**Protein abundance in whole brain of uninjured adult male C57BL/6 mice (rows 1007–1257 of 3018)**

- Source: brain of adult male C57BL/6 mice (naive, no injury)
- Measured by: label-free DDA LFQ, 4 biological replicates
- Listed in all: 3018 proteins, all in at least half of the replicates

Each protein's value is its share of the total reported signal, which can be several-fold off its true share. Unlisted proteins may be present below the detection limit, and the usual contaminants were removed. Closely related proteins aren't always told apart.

| gene name | accession | description | share (ppm) | found in |
| --- | --- | --- | --- | --- |
| Psmd12 | Q9D8W5 | 26S proteasome non-ATPase regulatory subunit 12 | 90 | 4/4 |
| Gsta4 | P24472 | Glutathione S-transferase A4 | 90 | 4/4 |
| Rap1gap | A2ALS5 | Rap1 GTPase-activating protein 1 | 90 | 4/4 |
| Cdh13 | Q9WTR5 | Cadherin-13 | 89 | 4/4 |
| Kif1a | P33173 | Kinesin-like protein KIF1A | 89 | 4/4 |
| Ndufab1 | Q9CR21 | Acyl carrier protein, mitochondrial | 88 | 4/4 |
| Erc2 | Q6PH08 | ERC protein 2 | 88 | 4/4 |
| Acot13 | Q9CQR4 | Acyl-coenzyme A thioesterase 13 | 88 | 4/4 |
| Vcl | Q64727 | Vinculin | 88 | 4/4 |
| Ap3m2 | Q8R2R9 | AP-3 complex subunit mu-2 | 87 | 4/4 |
| Ndufb6 | Q3UIU2 | NADH dehydrogenase [ubiquinone] 1 beta subcomplex subunit 6 | 87 | 4/4 |
| Hars1 | Q61035 | Histidine--tRNA ligase, cytoplasmic | 87 | 4/4 |
| Atox1 | O08997 | Copper transport protein ATOX1 | 87 | 4/4 |
| Shank1 | D3YZU1 | SH3 and multiple ankyrin repeat domains protein 1 | 87 | 4/4 |
| Timm13 | P62075 | Mitochondrial import inner membrane translocase subunit Tim13 | 87 | 4/4 |
| Rgs6 | Q9Z2H2 | Regulator of G-protein signaling 6 | 86 | 4/4 |
| Ap1g1 | P22892 | AP-1 complex subunit gamma-1 | 86 | 4/4 |
| Alg2 | Q9DBE8 | Alpha-1,3/1,6-mannosyltransferase ALG2 | 86 | 4/4 |
| Map2k4 | P47809 | Dual specificity mitogen-activated protein kinase kinase 4 | 86 | 4/4 |
| Rps8 | P62242 | Small ribosomal subunit protein eS8 | 86 | 4/4 |
| Ube2m | P61082 | NEDD8-conjugating enzyme Ubc12 | 86 | 4/4 |
| Eif4a1 | P60843 | Eukaryotic initiation factor 4A-I | 85 | 4/4 |
| Rida | P52760 | 2-iminobutanoate/2-iminopropanoate deaminase | 85 | 4/4 |
| Rnpep | Q8VCT3 | Aminopeptidase B | 85 | 4/4 |
| Ppm1e | Q80TL0 | Protein phosphatase 1E | 85 | 4/4 |
| Psmb2 | Q9R1P3 | Proteasome subunit beta type-2 | 84 | 4/4 |
| Plxnb2 | B2RXS4 | Plexin-B2 | 84 | 4/4 |
| Vps29 | Q9QZ88 | Vacuolar protein sorting-associated protein 29 | 84 | 4/4 |
| Rpl22 | P67984 | Large ribosomal subunit protein eL22 | 84 | 4/4 |
| Gcsh | Q91WK5 | Glycine cleavage system H protein, mitochondrial | 84 | 4/4 |
| Coro1b | Q9WUM3 | Coronin-1B | 84 | 4/4 |
| Txnrd1 | Q9JMH6 | Thioredoxin reductase 1, cytoplasmic | 84 | 4/4 |
| Ndufb3 | Q9CQZ6 | NADH dehydrogenase [ubiquinone] 1 beta subcomplex subunit 3 | 83 | 4/4 |
| Ubxn6 | Q99PL6 | UBX domain-containing protein 6 | 83 | 4/4 |
| Snrnp200 | Q6P4T2 | U5 small nuclear ribonucleoprotein 200 kDa helicase | 83 | 4/4 |
| Klc1 | O88447 | Kinesin light chain 1 | 83 | 4/4 |
| Rars1 | Q9D0I9 | Arginine--tRNA ligase, cytoplasmic | 83 | 4/4 |
| Rbbp9 | O88851 | Serine hydrolase RBBP9 | 83 | 4/4 |
| Ndufa3 | Q9CQ91 | NADH dehydrogenase [ubiquinone] 1 alpha subcomplex subunit 3 | 82 | 4/4 |
| Cops2 | P61202 | COP9 signalosome complex subunit 2 | 82 | 4/4 |
| Lrrc7 | Q80TE7 | Leucine-rich repeat-containing protein 7 | 82 | 4/4 |
| Cnksr2 | Q80YA9 | Connector enhancer of kinase suppressor of ras 2 | 82 | 4/4 |
| Kcnc3 | Q63959 | Voltage-gated potassium channel KCNC3 | 82 | 4/4 |
| Ntrk2 | P15209 | BDNF/NT-3 growth factors receptor | 82 | 4/4 |
| Dgkb | Q6NS52 | Diacylglycerol kinase beta | 82 | 4/4 |
| Psmb6 | Q60692 | Proteasome subunit beta type-6 | 82 | 4/4 |
| Rpl10a | P53026 | Large ribosomal subunit protein uL1 | 81 | 4/4 |
| Bphl | Q8R164 | Serine hydrolase BPHL | 81 | 4/4 |
| Rab35 | Q6PHN9 | Ras-related protein Rab-35 | 81 | 4/4 |
| Slc6a17 | Q8BJI1 | Sodium-dependent neutral amino acid transporter SLC6A17 | 81 | 4/4 |
| Prnp | P04925 | Major prion protein | 81 | 4/4 |
| Huwe1 | Q7TMY8 | E3 ubiquitin-protein ligase HUWE1 | 81 | 4/4 |
| Fbxl16 | A2RT62 | F-box/LRR-repeat protein 16 | 81 | 4/4 |
| Afg3l2 | Q8JZQ2 | Mitochondrial inner membrane m-AAA protease component AFG3L2 | 81 | 4/4 |
| Thop1 | Q8C1A5 | Thimet oligopeptidase | 80 | 4/4 |
| Pin1 | Q9QUR7 | Peptidyl-prolyl cis-trans isomerase NIMA-interacting 1 | 80 | 4/4 |
| Ppib | P24369 | Peptidyl-prolyl cis-trans isomerase B | 80 | 4/4 |
| Pdia6 | Q922R8 | Protein disulfide-isomerase A6 | 80 | 4/4 |
| Tppp3 | Q9CRB6 | Tubulin polymerization-promoting protein family member 3 | 80 | 4/4 |
| Psmc3 | O88685 | 26S proteasome regulatory subunit 6A | 80 | 4/4 |
| Htt | P42859 | Huntingtin | 80 | 4/4 |
| Mtco1 | P00397 | Cytochrome c oxidase subunit 1 | 80 | 4/4 |
| Stx12 | Q9ER00 | Syntaxin-12 | 80 | 4/4 |
| Rpl18 | P35980 | Large ribosomal subunit protein eL18 | 80 | 4/4 |
| Txnl1 | Q8CDN6 | Thioredoxin-like protein 1 | 79 | 4/4 |
| Prpsap2 | Q8R574 | Phosphoribosyl pyrophosphate synthase-associated protein 2 | 79 | 4/4 |
| Gsr | P47791 | Glutathione reductase, mitochondrial | 79 | 4/4 |
| Gprin1 | Q3UNH4 | G protein-regulated inducer of neurite outgrowth 1 | 79 | 4/4 |
| Mtcl3 | Q6NZL0 | Microtubule cross-linking factor 3 | 79 | 4/4 |
| Tbc1d24 | Q3UUG6 | TBC1 domain family member 24 | 79 | 4/4 |
| Rps2 | P25444 | Small ribosomal subunit protein uS5 | 78 | 4/4 |
| Mapre1 | Q61166 | Microtubule-associated protein RP/EB family member 1 | 78 | 4/4 |
| Rab4b | Q91ZR1 | Ras-related protein Rab-4B | 78 | 4/4 |
| Adss2 | P46664 | Adenylosuccinate synthetase isozyme 2 | 78 | 4/4 |
| Cops3 | O88543 | COP9 signalosome complex subunit 3 | 78 | 4/4 |
| Mtnd1 | P03888 | NADH-ubiquinone oxidoreductase chain 1 | 78 | 4/4 |
| Tbcb | Q9D1E6 | Tubulin-folding cofactor B | 77 | 4/4 |
| Camk4 | P08414 | Calcium/calmodulin-dependent protein kinase type IV | 77 | 4/4 |
| Pcca | Q91ZA3 | Propionyl-CoA carboxylase alpha chain, mitochondrial | 77 | 4/4 |
| Tst | P52196 | Thiosulfate sulfurtransferase | 77 | 4/4 |
| Sh3gl1 | Q62419 | Endophilin-A2 | 77 | 4/4 |
| Atcay | Q8BHE3 | Caytaxin | 76 | 4/4 |
| Pspc1 | Q8R326 | Paraspeckle component 1 | 76 | 4/4 |
| Ddx6 | P54823 | Probable ATP-dependent RNA helicase DDX6 | 76 | 4/4 |
| App | P12023 | Amyloid-beta precursor protein | 76 | 4/4 |
| Xpnpep1 | Q6P1B1 | Xaa-Pro aminopeptidase 1 | 76 | 4/4 |
| Agk | Q9ESW4 | Acylglycerol kinase, mitochondrial | 75 | 4/4 |
| Hpcal1 | P62748 | Hippocalcin-like protein 1 | 75 | 4/4 |
| Cbr3 | Q8K354 | Carbonyl reductase [NADPH] 3 | 75 | 4/4 |
| Hexb | P20060 | Beta-hexosaminidase subunit beta | 75 | 4/4 |
| Dync1li2 | Q6PDL0 | Cytoplasmic dynein 1 light intermediate chain 2 | 75 | 4/4 |
| Ak4 | Q9WUR9 | Adenylate kinase 4, mitochondrial | 75 | 4/4 |
| Arl3 | Q9WUL7 | ADP-ribosylation factor-like protein 3 | 75 | 4/4 |
| Enoph1 | Q8BGB7 | Enolase-phosphatase E1 | 74 | 4/4 |
| Stk24 | Q99KH8 | Serine/threonine-protein kinase 24 | 74 | 4/4 |
| Vps26b | Q8C0E2 | Vacuolar protein sorting-associated protein 26B | 74 | 4/4 |
| Sugt1 | Q9CX34 | Protein SGT1 homolog | 74 | 4/4 |
| Cacna2d3 | Q9Z1L5 | Voltage-dependent calcium channel subunit alpha-2/delta-3 | 74 | 4/4 |
| Dnajc11 | Q5U458 | DnaJ homolog subfamily C member 11 | 74 | 4/4 |
| Stxbp5l | Q5DQR4 | Syntaxin-binding protein 5-like | 74 | 4/4 |
| Psma3 | O70435 | Proteasome subunit alpha type-3 | 74 | 4/4 |
| Slc12a2 | P55012 | Solute carrier family 12 member 2 | 74 | 4/4 |
| Brk1 | Q91VR8 | Protein BRICK1 | 74 | 4/4 |
| Tars1 | Q9D0R2 | Threonine--tRNA ligase 1, cytoplasmic | 74 | 4/4 |
| Myo1d | Q5SYD0 | Unconventional myosin-Id | 73 | 4/4 |
| Itsn1 | Q9Z0R4 | Intersectin-1 | 73 | 4/4 |
| Khsrp | Q3U0V1 | Far upstream element-binding protein 2 | 73 | 4/4 |
| Lingo1 | Q9D1T0 | Leucine-rich repeat and immunoglobulin-like domain-containing nogo receptor-interacting protein 1 | 73 | 4/4 |
| Lypla2 | Q9WTL7 | Acyl-protein thioesterase 2 | 73 | 4/4 |
| Ptbp2 | Q91Z31 | Polypyrimidine tract-binding protein 2 | 72 | 4/4 |
| Psmc1 | P62192 | 26S proteasome regulatory subunit 4 | 72 | 4/4 |
| Prpf19 | Q99KP6 | Pre-mRNA-processing factor 19 | 72 | 4/4 |
| Mapk10 | Q61831 | Mitogen-activated protein kinase 10 | 72 | 4/4 |
| Vapb | Q9QY76 | Vesicle-associated membrane protein-associated protein B | 72 | 4/4 |
| Serpinb1a | Q9D154 | Leukocyte elastase inhibitor A | 72 | 4/4 |
| Pcyox1 | Q9CQF9 | Prenylcysteine oxidase 1 | 72 | 4/4 |
| Cab39 | Q06138 | Calcium-binding protein 39 | 72 | 4/4 |
| Pacsin2 | Q9WVE8 | Protein kinase C and casein kinase substrate in neurons protein 2 | 72 | 4/4 |
| Mocs3 | A2BDX3 | Adenylyltransferase and sulfurtransferase MOCS3 | 72 | 3/4 |
| Armc1 | Q9D7A8 | Armadillo repeat-containing protein 1 | 72 | 4/4 |
| Rps18 | P62270 | Small ribosomal subunit protein uS13 | 72 | 4/4 |
| Gng4 | P50153 | Guanine nucleotide-binding protein G(I)/G(S)/G(O) subunit gamma-4 | 72 | 4/4 |
| Acot9/Acot10 | Q9R0X4 | Acyl-coenzyme A thioesterase 9, mitochondrial | 72 | 4/4 |
| Gps1 | Q99LD4 | COP9 signalosome complex subunit 1 | 72 | 4/4 |
| Tsn | Q62348 | Translin | 71 | 4/4 |
| Eif2s3x | Q9Z0N1 | Eukaryotic translation initiation factor 2 subunit 3, X-linked | 71 | 4/4 |
| Sfxn1 | Q99JR1 | Sideroflexin-1 | 71 | 4/4 |
| Dync1i1 | O88485 | Cytoplasmic dynein 1 intermediate chain 1 | 70 | 4/4 |
| Ahcyl2 | Q68FL4 | Putative adenosylhomocysteinase 3 | 70 | 4/4 |
| Sptb | P15508 | Spectrin beta chain, erythrocytic | 70 | 4/4 |
| Fahd2a | Q3TC72 | Oxaloacetate tautomerase Fahd2a, mitochondrial | 70 | 4/4 |
| Adam23 | Q9R1V7 | Disintegrin and metalloproteinase domain-containing protein 23 | 70 | 4/4 |
| Por | P37040 | NADPH--cytochrome P450 reductase | 70 | 4/4 |
| Hagh | Q99KB8 | Hydroxyacylglutathione hydrolase, mitochondrial | 70 | 4/4 |
| Nebl | Q9DC07 | LIM zinc-binding domain-containing Nebulette | 70 | 4/4 |
| Rhot1 | Q8BG51 | Mitochondrial Rho GTPase 1 | 70 | 4/4 |
| Unc13a | Q4KUS2 | Protein unc-13 homolog A | 70 | 4/4 |
| Cops8 | Q8VBV7 | COP9 signalosome complex subunit 8 | 70 | 4/4 |
| Lin7c | O88952 | Protein lin-7 homolog C | 69 | 4/4 |
| Cd200 | O54901 | OX-2 membrane glycoprotein | 69 | 4/4 |
| Gspt1 | Q8R050 | Eukaryotic peptide chain release factor GTP-binding subunit ERF3A | 69 | 4/4 |
| Eci1 | P42125 | Enoyl-CoA delta isomerase 1, mitochondrial | 69 | 4/4 |
| Hsd17b4 | P51660 | Peroxisomal multifunctional enzyme type 2 | 69 | 4/4 |
| Csnk2a2 | O54833 | Casein kinase II subunit alpha' | 69 | 4/4 |
| Ndufb1 | P0DN34 | NADH dehydrogenase [ubiquinone] 1 beta subcomplex subunit 1 | 69 | 4/4 |
| Rogdi | Q3TDK6 | Protein rogdi homolog | 69 | 4/4 |
| Vbp1 | P61759 | Prefoldin subunit 3 | 69 | 4/4 |
| H2az2/H2az1 | Q3THW5 | Histone H2A.V | 69 | 4/4 |
| Slc30a3 | P97441 | Probable proton-coupled zinc antiporter SLC30A3 | 69 | 4/4 |
| Hsbp1 | Q9CQZ1 | Heat shock factor-binding protein 1 | 69 | 4/4 |
| Grin2b | Q01097 | Glutamate receptor ionotropic, NMDA 2B | 69 | 4/4 |
| Prkar1a | Q9DBC7 | cAMP-dependent protein kinase type I-alpha regulatory subunit | 68 | 4/4 |
| Inpp4a | Q9EPW0 | Inositol polyphosphate-4-phosphatase type I A | 68 | 4/4 |
| Clu | Q06890 | Clusterin | 68 | 4/4 |
| Aplp2 | Q06335 | Amyloid beta precursor like protein 2 | 68 | 4/4 |
| Aco1 | P28271 | Cytoplasmic aconitate hydratase | 68 | 4/4 |
| Cops6 | O88545 | COP9 signalosome complex subunit 6 | 68 | 4/4 |
| Hacd3 | Q8K2C9 | Very-long-chain (3R)-3-hydroxyacyl-CoA dehydratase 3 | 68 | 4/4 |
| Mfn2 | Q80U63 | Mitofusin-2 | 68 | 4/4 |
| Uso1 | Q9Z1Z0 | General vesicular transport factor p115 | 68 | 4/4 |
| Cops5 | O35864 | COP9 signalosome complex subunit 5 | 68 | 4/4 |
| Rpl7a | P12970 | Large ribosomal subunit protein eL8 | 68 | 4/4 |
| Chchd3 | Q9CRB9 | MICOS complex subunit Mic19 | 68 | 4/4 |
| Rps14 | P62264 | Small ribosomal subunit protein uS11 | 68 | 4/4 |
| Endod1 | Q8C522 | Endonuclease domain-containing 1 protein | 68 | 4/4 |
| Srgap3 | Q812A2 | SLIT-ROBO Rho GTPase-activating protein 3 | 68 | 4/4 |
| Picalm | Q7M6Y3 | Phosphatidylinositol-binding clathrin assembly protein | 68 | 4/4 |
| Btf3l4 | Q9CQH7 | Transcription factor BTF3 homolog 4 | 67 | 4/4 |
| Nudc | O35685 | Nuclear migration protein nudC | 67 | 4/4 |
| Psmd5 | Q8BJY1 | 26S proteasome non-ATPase regulatory subunit 5 | 67 | 4/4 |
| Epdr1 | Q99M71 | Mammalian ependymin-related protein 1 | 67 | 4/4 |
| Scai | Q8C8N2 | Protein SCAI | 67 | 4/4 |
| Chmp4b | Q9D8B3 | Charged multivesicular body protein 4b | 67 | 4/4 |
| Hnrnph2 | P70333 | Heterogeneous nuclear ribonucleoprotein H2 | 67 | 4/4 |
| Prxl2a | Q9CYH2 | Peroxiredoxin-like 2A | 67 | 4/4 |
| Hepacam | Q640R3 | Hepatic and glial cell adhesion molecule | 67 | 4/4 |
| Ilf2 | Q9CXY6 | Interleukin enhancer-binding factor 2 | 67 | 4/4 |
| Abhd12 | Q99LR1 | Lysophosphatidylserine lipase ABHD12 | 67 | 4/4 |
| Prmt1 | Q9JIF0 | Protein arginine N-methyltransferase 1 | 67 | 4/4 |
| Iqsec2 | Q5DU25 | IQ motif and SEC7 domain-containing protein 2 | 66 | 4/4 |
| Rpl7 | P14148 | Large ribosomal subunit protein uL30 | 66 | 4/4 |
| Acox1 | Q9R0H0 | Peroxisomal acyl-coenzyme A oxidase 1 | 66 | 4/4 |
| Cspg5 | Q71M36 | Chondroitin sulfate proteoglycan 5 | 66 | 4/4 |
| Inpp1 | P49442 | Inositol polyphosphate 1-phosphatase | 66 | 4/4 |
| Clic4 | Q9QYB1 | Chloride intracellular channel protein 4 | 66 | 4/4 |
| Slc2a1 | P17809 | Solute carrier family 2, facilitated glucose transporter member 1 | 66 | 4/4 |
| Asah1 | Q9WV54 | Acid ceramidase | 66 | 4/4 |
| Pdk3 | Q922H2 | [Pyruvate dehydrogenase (acetyl-transferring)] kinase isozyme 3, mitochondrial | 66 | 4/4 |
| Snrpd1 | P62315 | Small nuclear ribonucleoprotein Sm D1 | 65 | 4/4 |
| Oga | Q9EQQ9 | Protein O-GlcNAcase | 65 | 4/4 |
| Penk | P22005 | Proenkephalin-A | 65 | 4/4 |
| Nf1 | Q04690 | Neurofibromin | 65 | 4/4 |
| Pde4d | Q01063 | 3',5'-cyclic-AMP phosphodiesterase 4D | 65 | 4/4 |
| Sccpdh | Q8R127 | Saccharopine dehydrogenase-like oxidoreductase | 65 | 4/4 |
| Gria3 | Q9Z2W9 | Glutamate receptor 3 | 65 | 4/4 |
| Snx3 | O70492 | Sorting nexin-3 | 65 | 4/4 |
| Cyria | Q8BHZ0 | CYFIP-related Rac1 interactor A | 65 | 4/4 |
| Ptprs | B0V2N1 | Receptor-type tyrosine-protein phosphatase S | 64 | 4/4 |
| Rps9 | Q6ZWN5 | Small ribosomal subunit protein uS4 | 64 | 4/4 |
| Rps10 | P63325 | Small ribosomal subunit protein eS10 | 64 | 4/4 |
| Efr3b | Q6ZQ18 | Protein EFR3 homolog B | 64 | 4/4 |
| Glrx3 | Q9CQM9 | Glutaredoxin-3 | 64 | 4/4 |
| Copa | Q8CIE6 | Coatomer subunit alpha | 64 | 4/4 |
| Naca | Q60817 | Nascent polypeptide-associated complex subunit alpha | 64 | 4/4 |
| Syt7 | Q9R0N7 | Synaptotagmin-7 | 64 | 4/4 |
| Twf1 | Q91YR1 | Twinfilin-1 | 63 | 4/4 |
| Ubxn1 | Q922Y1 | UBX domain-containing protein 1 | 63 | 4/4 |
| Fth1 | P09528 | Ferritin heavy chain | 63 | 4/4 |
| Selenbp1/Selenbp2 | P17563 | Methanethiol oxidase | 63 | 4/4 |
| Vgf | Q0VGU4 | Neurosecretory protein VGF | 63 | 4/4 |
| Btbd17 | Q9DB72 | BTB/POZ domain-containing protein 17 | 63 | 4/4 |
| Kpna3 | O35344 | Importin subunit alpha-4 | 63 | 4/4 |
| Plaa | P27612 | Phospholipase A-2-activating protein | 63 | 4/4 |
| Psmc6 | P62334 | 26S proteasome regulatory subunit 10B | 63 | 4/4 |
| Prmt5 | Q8CIG8 | Protein arginine N-methyltransferase 5 | 63 | 4/4 |
| Stk39 | Q9Z1W9 | STE20/SPS1-related proline-alanine-rich protein kinase | 63 | 4/4 |
| Psmd6 | Q99JI4 | 26S proteasome non-ATPase regulatory subunit 6 | 63 | 4/4 |
| Mff | Q6PCP5 | Mitochondrial fission factor | 63 | 4/4 |
| Rpl10/Rpl10l | Q6ZWV3 | Large ribosomal subunit protein uL16 | 62 | 4/4 |
| Mcu | Q3UMR5 | Calcium uniporter protein, mitochondrial | 62 | 4/4 |
| Nptxr | Q99J85 | Neuronal pentraxin receptor | 62 | 4/4 |
| Hmox2 | O70252 | Heme oxygenase 2 | 62 | 4/4 |
| Rabggta | Q9JHK4 | Geranylgeranyl transferase type-2 subunit alpha | 62 | 4/4 |
| Gak | Q99KY4 | Cyclin-G-associated kinase | 62 | 4/4 |
| Sgta | Q8BJU0 | Small glutamine-rich tetratricopeptide repeat-containing protein alpha | 62 | 4/4 |
| Nedd8 | P29595 | Ubiquitin-like protein NEDD8 | 62 | 4/4 |
| Rab5c | P35278 | Ras-related protein Rab-5C | 62 | 4/4 |
| Vamp1 | Q62442 | Vesicle-associated membrane protein 1 | 62 | 4/4 |
| Eif4b | Q8BGD9 | Eukaryotic translation initiation factor 4B | 62 | 4/4 |
| Psip1 | Q99JF8 | PC4 and SFRS1-interacting protein | 62 | 4/4 |
| Gnal | Q8CGK7 | Guanine nucleotide-binding protein G(olf) subunit alpha | 61 | 4/4 |
| Eif3a | P23116 | Eukaryotic translation initiation factor 3 subunit A | 61 | 4/4 |
| Sdhc | Q9CZB0 | Succinate dehydrogenase cytochrome b560 subunit, mitochondrial | 61 | 4/4 |
| Chchd6 | Q91VN4 | MICOS complex subunit Mic25 | 61 | 4/4 |
| Kif5b | Q61768 | Kinesin-1 heavy chain | 61 | 4/4 |
| Abi2 | P62484 | Abl interactor 2 | 61 | 4/4 |
| Agap2 | Q3UHD9 | Arf-GAP with GTPase, ANK repeat and PH domain-containing protein 2 | 61 | 4/4 |
| Arf6 | P62331 | ADP-ribosylation factor 6 | 61 | 4/4 |
| Myef2 | Q8C854 | Myelin expression factor 2 | 61 | 4/4 |
| Sar1b | Q9CQC9 | Small COPII coat GTPase SAR1B | 61 | 4/4 |
| Cyld | Q80TQ2 | Ubiquitin carboxyl-terminal hydrolase CYLD | 61 | 4/4 |
| Farsb | Q9WUA2 | Phenylalanine--tRNA ligase beta subunit | 61 | 4/4 |
| Rpl9 | P51410 | Large ribosomal subunit protein uL6 | 60 | 4/4 |
| Get3 | O54984 | ATPase GET3 | 60 | 4/4 |
| Glyr1 | Q922P9 | Cytokine-like nuclear factor N-PAC | 60 | 3/4 |
| Trim3 | Q9R1R2 | Tripartite motif-containing protein 3 | 60 | 4/4 |
| Ttc7b | E9Q6P5 | Tetratricopeptide repeat protein 7B | 60 | 4/4 |
| Rpn2 | Q9DBG6 | Dolichyl-diphosphooligosaccharide--protein glycosyltransferase subunit 2 | 60 | 4/4 |
| Ablim2 | Q8BL65 | Actin-binding LIM protein 2 | 60 | 4/4 |
| Mat2a | Q3THS6 | S-adenosylmethionine synthase isoform type-2 | 60 | 4/4 |
| Cstb | Q62426 | Cystatin-B | 60 | 4/4 |